# Danio rerio camk2b1 calcium/calmodulin-dependent protein kinase

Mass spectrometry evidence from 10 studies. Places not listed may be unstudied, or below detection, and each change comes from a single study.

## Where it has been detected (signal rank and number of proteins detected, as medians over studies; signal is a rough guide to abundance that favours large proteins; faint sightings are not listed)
• telencephalon: #23 of 700 (1 study)
• tectum and habenula: #39 of 720 (1 study)
• medulla oblongata: #88 of 580 (1 study)
• larva: #300 of 6000 (1 study)
• ventricle: #710 of 5000 (1 study)
• atrium: #760 of 5300 (1 study)
• PAC2 cells: #1100 of 6400 (1 study)
• eye: #1200 of 2700 (1 study)
• larval trunk: #1700 of 5700 (1 study)
• gastrointestinal tract: #990 of 1700 (1 study)
• embryo: #2200 of 7700 (1 study)
• liver: #1900 of 5200 (1 study)
• endothelial cells: #1200 of 2000 (1 study)

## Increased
• zebrafish PAC2 embryonic cell line cultured cells; day 28 (late stationary phase) vs day 4 (early exponential phase): 1.7-fold (n=3)
• zebrafish PAC2 embryonic cell line cultured cells; day 18 (early stationary phase) vs day 7 (mid-exponential phase): 1.5-fold (n=3)